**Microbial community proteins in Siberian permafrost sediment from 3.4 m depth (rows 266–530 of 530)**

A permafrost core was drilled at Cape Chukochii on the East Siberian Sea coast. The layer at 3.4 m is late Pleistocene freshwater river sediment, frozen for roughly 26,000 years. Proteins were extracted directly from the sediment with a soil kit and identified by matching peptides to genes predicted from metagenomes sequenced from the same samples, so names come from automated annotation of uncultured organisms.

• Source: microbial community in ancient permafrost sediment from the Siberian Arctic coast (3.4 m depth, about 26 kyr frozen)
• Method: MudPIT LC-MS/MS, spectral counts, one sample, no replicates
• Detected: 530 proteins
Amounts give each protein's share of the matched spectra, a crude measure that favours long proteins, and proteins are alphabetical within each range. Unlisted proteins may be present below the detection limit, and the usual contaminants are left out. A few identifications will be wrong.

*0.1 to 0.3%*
Gene or accession	Name
LLMDALKA_1001177	Putative 2-aminoethylphosphonate-binding periplasmic protein
LLMDALKA_1055499	hypothetical protein
LLMDALKA_1124082	hypothetical protein
LLMDALKA_1128039	hypothetical protein
LLMDALKA_1148615	Xylitol-binding protein
LLMDALKA_1157730	Leucine-specific-binding protein
LLMDALKA_1211878	ABC transporter periplasmic-binding protein YtfQ
LLMDALKA_123066	Uroporphyrinogen decarboxylase
LLMDALKA_124246	Periplasmic dipeptide transport protein
LLMDALKA_1279475	Ribose import binding protein RbsB
LLMDALKA_1316312	hypothetical protein
LLMDALKA_153447	hypothetical protein
LLMDALKA_153638	Periplasmic dipeptide transport protein
LLMDALKA_154622	putative sugar-binding periplasmic protein
LLMDALKA_172213	D-xylose-binding periplasmic protein
LLMDALKA_180563	D-xylose-binding periplasmic protein
LLMDALKA_182481	hypothetical protein
LLMDALKA_194934	Glycerol kinase
LLMDALKA_213863	Outer membrane protein
LLMDALKA_213922	hypothetical protein
LLMDALKA_235733	hypothetical protein
LLMDALKA_236388	Putative binding protein MsmE
LLMDALKA_240326	Superoxide dismutase
LLMDALKA_288117	60 kDa chaperonin 3
LLMDALKA_303956	hypothetical protein
LLMDALKA_309203	Leu/Ile/Val-binding protein
LLMDALKA_332604	hypothetical protein
LLMDALKA_351650	D-xylose-binding periplasmic protein
LLMDALKA_356396	Leu/Ile/Val-binding protein
LLMDALKA_391015	Periplasmic murein peptide-binding protein
LLMDALKA_393419	Superoxide dismutase
LLMDALKA_395253	putative sugar-binding periplasmic protein
LLMDALKA_412849	Extracellular serine proteinase
LLMDALKA_451982	hypothetical protein
LLMDALKA_453379	hypothetical protein
LLMDALKA_453906	Formamidase
LLMDALKA_461283	2-oxoisovalerate dehydrogenase subunit beta
LLMDALKA_478366	Leucine-, isoleucine-, valine-, threonine-, and alanine-binding protein
LLMDALKA_479016	Cold shock protein CspC
LLMDALKA_48768	hypothetical protein
LLMDALKA_490431	Superoxide dismutase
LLMDALKA_549900	O-acetylserine sulfhydrylase
LLMDALKA_560116	Ribose import binding protein RbsB
LLMDALKA_574290	putative ABC transporter-binding protein
LLMDALKA_579925	hypothetical protein
LLMDALKA_606942	Carbon monoxide dehydrogenase large chain
LLMDALKA_629394	Outer membrane lipoprotein Omp16
LLMDALKA_629747	Heme-binding protein A
LLMDALKA_633157	hypothetical protein
LLMDALKA_634341	Fructose-bisphosphate aldolase
LLMDALKA_651121	hypothetical protein
LLMDALKA_65553	Periplasmic dipeptide transport protein
LLMDALKA_670953	hypothetical protein
LLMDALKA_709349	Oligopeptide-binding protein AppA
LLMDALKA_748571	hypothetical protein
LLMDALKA_762883	hypothetical protein
LLMDALKA_765817	hypothetical protein
LLMDALKA_808403	Catalase
LLMDALKA_813958	D-xylose-binding periplasmic protein
LLMDALKA_826547	Porin Omp2b
LLMDALKA_827404	Solute-binding protein
LLMDALKA_856477	Leucine-, isoleucine-, valine-, threonine-, and alanine-binding protein
LLMDALKA_870405	hypothetical protein
LLMDALKA_871892	Periplasmic oligopeptide-binding protein
LLMDALKA_874577	Glycerol kinase
LLMDALKA_932169	hypothetical protein
LLMDALKA_935714	Heme-binding protein A
LLMDALKA_940944	hypothetical protein
LLMDALKA_962520	hypothetical protein
LLMDALKA_968829	hypothetical protein
LLMDALKA_97749	hypothetical protein
LLMDALKA_977967	putative ABC transporter-binding protein
LLMDALKA_983420	Periplasmic dipeptide transport protein
LLMDALKA_985085	Multiple sugar-binding periplasmic receptor ChvE
LLMDALKA_991792	Spore coat protein A

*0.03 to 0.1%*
Id	Description
LLMDALKA_06584	Heme-binding protein A
LLMDALKA_08405	Outer membrane porin F
LLMDALKA_1000968	Major outer membrane protein P.IB
LLMDALKA_1005263	47 kDa outer membrane protein
LLMDALKA_1046922	Maltose-binding periplasmic protein
LLMDALKA_1052615	hypothetical protein
LLMDALKA_1065905	Leucine-, isoleucine-, valine-, threonine-, and alanine-binding protein
LLMDALKA_1067740	Aqualysin-1
LLMDALKA_1074376	hypothetical protein
LLMDALKA_1076459	hypothetical protein
LLMDALKA_1099108	hypothetical protein
LLMDALKA_1107746	Solute-binding protein
LLMDALKA_11348	hypothetical protein
LLMDALKA_1142460	Fructose dehydrogenase cytochrome subunit
LLMDALKA_1151985	hypothetical protein
LLMDALKA_1152650	putative ABC transporter-binding protein
LLMDALKA_115294	Periplasmic dipeptide transport protein
LLMDALKA_1153014	D-galactose-binding periplasmic protein
LLMDALKA_1153645	hypothetical protein
LLMDALKA_1154020	hypothetical protein
LLMDALKA_1154472	D-xylose-binding periplasmic protein
LLMDALKA_1159699	Peptidoglycan-associated lipoprotein
LLMDALKA_116885	Pesticin receptor
LLMDALKA_1172585	hypothetical protein
LLMDALKA_118582	hypothetical protein
LLMDALKA_1194765	hypothetical protein
LLMDALKA_1201959	hypothetical protein
LLMDALKA_1217904	hypothetical protein
LLMDALKA_122406	Outer membrane porin protein 32
LLMDALKA_1228516	Carboxyvinyl-carboxyphosphonate phosphorylmutase
LLMDALKA_1235400	hypothetical protein
LLMDALKA_1238139	hypothetical protein
LLMDALKA_125324	Glutathione-binding protein GsiB
LLMDALKA_1254343	hypothetical protein
LLMDALKA_1295490	hypothetical protein
LLMDALKA_1320605	putative deoxycholate-binding periplasmic protein YgiS
LLMDALKA_1320906	O-acetylserine sulfhydrylase
LLMDALKA_132204	Leu/Ile/Val-binding protein
LLMDALKA_1322575	Superoxide dismutase
LLMDALKA_13604	Superoxide dismutase
LLMDALKA_138290	Vitamin B12 transporter BtuB
LLMDALKA_14108	Purine-binding protein
LLMDALKA_144412	TonB-dependent receptor SusC
LLMDALKA_149973	Oligopeptide-binding protein OppA
LLMDALKA_159543	hypothetical protein
LLMDALKA_181534	Aconitate hydratase A
LLMDALKA_18348	hypothetical protein
LLMDALKA_184567	sn-glycerol-3-phosphate-binding periplasmic protein UgpB
LLMDALKA_18903	Leucine-, isoleucine-, valine-, threonine-, and alanine-binding protein
LLMDALKA_190366	hypothetical protein
LLMDALKA_191380	Multiple sugar-binding periplasmic receptor ChvE
LLMDALKA_193152	Leu/Ile/Val-binding protein
LLMDALKA_194870	hypothetical protein
LLMDALKA_195328	hypothetical protein
LLMDALKA_208886	Tricorn protease
LLMDALKA_210775	Oligopeptide-binding protein OppA
LLMDALKA_212032	Heme-binding protein A
LLMDALKA_215224	Xylitol-binding protein
LLMDALKA_222686	Heme-binding protein A
LLMDALKA_226625	Multiple sugar-binding protein
LLMDALKA_228093	hypothetical protein
LLMDALKA_234092	Formylaminopyrimidine-binding protein
LLMDALKA_241124	Multiple sugar-binding protein
LLMDALKA_250094	hypothetical protein
LLMDALKA_253045	hypothetical protein
LLMDALKA_259939	Periplasmic oligopeptide-binding protein
LLMDALKA_261320	hypothetical protein
LLMDALKA_264057	Multiple sugar-binding protein
LLMDALKA_271295	Oligopeptide-binding protein AppA
LLMDALKA_280091	hypothetical protein
LLMDALKA_283038	Enolase
LLMDALKA_285852	hypothetical protein
LLMDALKA_293465	hypothetical protein
LLMDALKA_300638	hypothetical protein
LLMDALKA_301814	Periplasmic oligopeptide-binding protein
LLMDALKA_313922	D-allose-binding periplasmic protein
LLMDALKA_318260	Leu/Ile/Val-binding protein
LLMDALKA_319281	hypothetical protein
LLMDALKA_319298	Xylitol-binding protein
LLMDALKA_32156	TonB-dependent receptor SusC
LLMDALKA_32158	hypothetical protein
LLMDALKA_328456	Leucine-, isoleucine-, valine-, threonine-, and alanine-binding protein
LLMDALKA_330194	Superoxide dismutase
LLMDALKA_330654	Glutamine-binding periplasmic protein
LLMDALKA_337514	hypothetical protein
LLMDALKA_337627	hypothetical protein
LLMDALKA_340048	putative ABC transporter-binding protein
LLMDALKA_344060	hypothetical protein
LLMDALKA_351687	Leu/Ile/Val-binding protein
LLMDALKA_357208	Leu/Ile/Val-binding protein
LLMDALKA_359087	Superoxide dismutase
LLMDALKA_375668	Periplasmic dipeptide transport protein
LLMDALKA_376442	putative oxidoreductase YdhV
LLMDALKA_382908	Cycloisomaltooligosaccharide glucanotransferase
LLMDALKA_395408	Autoinducer 2-binding protein LsrB
LLMDALKA_407534	hypothetical protein
LLMDALKA_42312	Ribose import binding protein RbsB
LLMDALKA_430741	Ribose import binding protein RbsB
LLMDALKA_432651	hypothetical protein
LLMDALKA_432822	hypothetical protein
LLMDALKA_432873	hypothetical protein
LLMDALKA_432935	Fructose-bisphosphate aldolase class 1
LLMDALKA_441023	hypothetical protein
LLMDALKA_44279	hypothetical protein
LLMDALKA_447794	Leucine-, isoleucine-, valine-, threonine-, and alanine-binding protein
LLMDALKA_452342	Taurine-binding periplasmic protein
LLMDALKA_456765	Oligopeptide-binding protein AppA
LLMDALKA_45888	O-acetylserine sulfhydrylase
LLMDALKA_464037	Quinoprotein ethanol dehydrogenase
LLMDALKA_47565	hypothetical protein
LLMDALKA_479172	Multiple sugar-binding protein
LLMDALKA_489291	Vitamin B12 transporter BtuB
LLMDALKA_494832	Quinoprotein ethanol dehydrogenase
LLMDALKA_498666	putative sugar-binding periplasmic protein
LLMDALKA_505906	putative sugar-binding periplasmic protein
LLMDALKA_512006	putative sugar-binding periplasmic protein
LLMDALKA_51455	Multiple sugar-binding protein
LLMDALKA_529657	hypothetical protein
LLMDALKA_531547	hypothetical protein
LLMDALKA_538178	Periplasmic dipeptide transport protein
LLMDALKA_545499	Outer membrane protein assembly factor BamA
LLMDALKA_550671	D-xylose-binding periplasmic protein
LLMDALKA_565741	Chaperone protein DnaK
LLMDALKA_566457	Periplasmic oligopeptide-binding protein
LLMDALKA_578402	D-galactose-binding periplasmic protein
LLMDALKA_581026	Superoxide dismutase
LLMDALKA_589067	hypothetical protein
LLMDALKA_602197	putative sugar-binding periplasmic protein
LLMDALKA_608834	Lactose-binding protein
LLMDALKA_614256	Leu/Ile/Val-binding protein
LLMDALKA_623199	hypothetical protein
LLMDALKA_629637	Multiple sugar-binding periplasmic receptor ChvE
LLMDALKA_64125	hypothetical protein
LLMDALKA_65236	1,4-alpha-glucan branching enzyme GlgB
LLMDALKA_653259	5,6,7,8-tetrahydromethanopterin hydro-lyase
LLMDALKA_657646	Endoglucanase
LLMDALKA_659930	Superoxide dismutase
LLMDALKA_668694	hypothetical protein
LLMDALKA_669623	Superoxide dismutase
LLMDALKA_671250	hypothetical protein
LLMDALKA_673136	D-xylose-binding periplasmic protein
LLMDALKA_674023	hypothetical protein
LLMDALKA_676998	Sialic acid-binding periplasmic protein SiaP
LLMDALKA_677263	hypothetical protein
LLMDALKA_678735	hypothetical protein
LLMDALKA_68035	hypothetical protein
LLMDALKA_701969	hypothetical protein
LLMDALKA_705980	hypothetical protein
LLMDALKA_728452	Ribose import binding protein RbsB
LLMDALKA_753640	hypothetical protein
LLMDALKA_758644	hypothetical protein
LLMDALKA_759588	Riboflavin-binding protein RibY
LLMDALKA_774154	hypothetical protein
LLMDALKA_779782	hypothetical protein
LLMDALKA_78012	Membrane lipoprotein TmpC
LLMDALKA_783404	hypothetical protein
LLMDALKA_785763	Fumarate reductase flavoprotein subunit
LLMDALKA_79766	Leucine-specific-binding protein
LLMDALKA_80083	hypothetical protein
LLMDALKA_801206	Leucine-, isoleucine-, valine-, threonine-, and alanine-binding protein
LLMDALKA_805285	D-xylose-binding periplasmic protein
LLMDALKA_812052	Superoxide dismutase
LLMDALKA_82344	hypothetical protein
LLMDALKA_856174	sn-glycerol-3-phosphate-binding periplasmic protein UgpB
LLMDALKA_856924	hypothetical protein
LLMDALKA_866918	hypothetical protein
LLMDALKA_878308	hypothetical protein
LLMDALKA_880632	hypothetical protein
LLMDALKA_884826	hypothetical protein
LLMDALKA_892856	Ribose import binding protein RbsB
LLMDALKA_897544	Cold shock-like protein CspE
LLMDALKA_899585	hypothetical protein
LLMDALKA_906966	hypothetical protein
LLMDALKA_90852	hypothetical protein
LLMDALKA_927804	hypothetical protein
LLMDALKA_927946	hypothetical protein
LLMDALKA_936832	hypothetical protein
LLMDALKA_946962	Maltose-binding periplasmic protein
LLMDALKA_948347	hypothetical protein
LLMDALKA_956040	putative ABC transporter-binding protein
LLMDALKA_987576	Heme-binding protein A
LLMDALKA_993564	hypothetical protein
Rev2_LLMDALKA_10136	hypothetical protein
Rev2_LLMDALKA_435037	hypothetical protein
{LLMDALKA_1105309	putative deoxycholate-binding periplasmic protein YgiS,LLMDALKA_417363 putative deoxycholate-binding periplasmic protein YgiS}
{LLMDALKA_191364	hypothetical protein,LLMDALKA_79617 Iron deficiency-induced protein A}
{LLMDALKA_221614	Acyl carrier protein,LLMDALKA_418917 Acyl carrier protein}
{LLMDALKA_283638	hypothetical protein,LLMDALKA_473942 hypothetical protein,LLMDALKA_514551 hypothetical protein}
{LLMDALKA_323932	hypothetical protein,LLMDALKA_508190 hypothetical protein,LLMDALKA_524982 hypothetical protein,LLMDALKA_973198 hypothetical protein}
{LLMDALKA_336217	Leu/Ile/Val-binding protein,LLMDALKA_435685 Leu/Ile/Val-binding protein}